**Gli3, Transcriptional activator GLI3, Mus musculus**

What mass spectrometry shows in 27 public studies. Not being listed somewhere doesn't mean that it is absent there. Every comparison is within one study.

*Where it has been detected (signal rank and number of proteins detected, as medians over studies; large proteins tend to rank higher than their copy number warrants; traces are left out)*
cortical GFP-negative cells	no. 920 of 3200 (1 study)
retinal progenitor cells	no. 2500 of 4700 (1 study)
ML-1 cells	no. 3300 of 7000 (1 study)
spermatogonia	no. 2800 of 4600 (1 study)
B16-F10 cells	no. 3600 of 7400 (1 study)
embryonic fibroblasts	no. 3600 of 6900 (7 studies, 2600 to 5400)
CD8+ T cells	no. 4000 of 7700 (1 study)
E0771 cells	no. 3600 of 6000 (1 study)
podocytes	no. 4200 of 7400 (1 study)
tenocytes	no. 4000 of 6200 (1 study)
fibroblasts	no. 5000 of 7900 (1 study)

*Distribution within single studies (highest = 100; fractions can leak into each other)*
fractions of neural stem cells: nucleus 100, whole 47, cytosol 30

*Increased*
T-cadherin siRNA vs control siRNA [C2C12 mouse myotubes]: 1.5-fold (n=4)
CYLD-deficient vs wild-type, day 4 of reprogramming [mouse embryonic fibroblasts and early iPSC colonies during reprogramming with Yamanaka factors]: 1.6-fold (n=3)
48 h vs 0 h [mouse embryonic stem cell-derived gastruloids]: quantified only in 48 h (n=3)
72 h vs 0 h [mouse embryonic stem cell-derived gastruloids]: quantified only in 72 h (n=3)
96 h vs 0 h [mouse embryonic stem cell-derived gastruloids]: quantified only in 96 h (n=3)
osmotic stress (sucrose 450 mosm/L, 24 h) vs control medium, both Bpgm knockdown [mouse embryonic fibroblast (MEF) cells]: 1.7-fold (n=5)

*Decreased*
CYLD-deficient vs wild-type, day 3 of reprogramming [mouse embryonic fibroblasts and early iPSC colonies during reprogramming with Yamanaka factors]: 1.6-fold (n=3)
day 3 vs day 0 of reprogramming, wild-type [mouse embryonic fibroblasts and early iPSC colonies during reprogramming with Yamanaka factors]: 1.9-fold (n=3)

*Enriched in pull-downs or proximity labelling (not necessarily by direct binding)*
cilia-targeted BioID2 vs BioID2 alone, both wild type [streptavidin pull-downs from biotin-labelled mouse IMCD3 cells]: 2.8-fold (n=6, technical repeats)
cilia-targeted BioID2 vs BioID2 alone, in Dlg1 knockout cells [streptavidin pull-downs from mouse IMCD3 cells expressing BioID2 fusion constructs]: 2.1-fold (n=6, technical repeats)

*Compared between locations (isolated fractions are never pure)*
nucleus vs whole cell input [mouse neural stem cells]: 2.1-fold higher (n=4)
nucleus vs cytosol [mouse neural stem cells]: 3.3-fold higher (n=4)

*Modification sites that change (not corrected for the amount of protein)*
S445 phosphorylation (Q61602): HBSS starvation (1 h) vs fed DMEM, in ULK1-re-expressing cells [ULK1/ULK2 double knockout mouse embryonic fibroblasts]: 1.9-fold lower (n=5)
S445 phosphorylation (Q61602): 72 h of epiblast-like cell induction vs untreated [mouse embryonic stem cells (E14TG2a) differentiated towards epiblast-like cells]: 3.7-fold higher (n=4)
S664 phosphorylation (Q61602): HBSS starvation (1 h) vs fed DMEM, in ULK1-re-expressing cells [ULK1/ULK2 double knockout mouse embryonic fibroblasts]: 1.5-fold lower (n=5)
S664 phosphorylation (Q61602): 72 h of epiblast-like cell induction vs untreated [mouse embryonic stem cells (E14TG2a) differentiated towards epiblast-like cells]: 3.8-fold higher (n=4)
S849 phosphorylation (Q61602): 32 °C vs 37 °C, both in 350 mOsm/l medium [quiescent primary lung fibroblasts from mice, grown to confluence in culture]: 1.4-fold higher (n=2)
S93 phosphorylation (Q61602): TNF vs untreated, both insulin-stimulated [mouse 3T3-L1 adipocytes differentiated in culture]: 1.6-fold higher (n=4)